khpA – RNA-binding protein KhpA in Streptomyces coelicolor

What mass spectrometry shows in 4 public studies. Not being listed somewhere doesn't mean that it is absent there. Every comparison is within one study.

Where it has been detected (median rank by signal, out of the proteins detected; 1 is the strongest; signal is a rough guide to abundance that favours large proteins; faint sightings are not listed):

• cultured cells: #330 of 2000 (3 studies, 270 to 900)

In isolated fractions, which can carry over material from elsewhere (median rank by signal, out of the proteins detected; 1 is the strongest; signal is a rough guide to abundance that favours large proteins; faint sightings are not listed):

• cultured cells, 70S ribosome fraction: #87 of 390 (1 study)

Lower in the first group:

• wblC deletion vs wild type, both treated with tetracycline — 70S ribosome fractions from Streptomyces coelicolor A3(2) wblC deletion mutant cells vs 70S ribosome fractions from wild-type Streptomyces coelicolor A3(2) cells — 1.9-fold (n=4)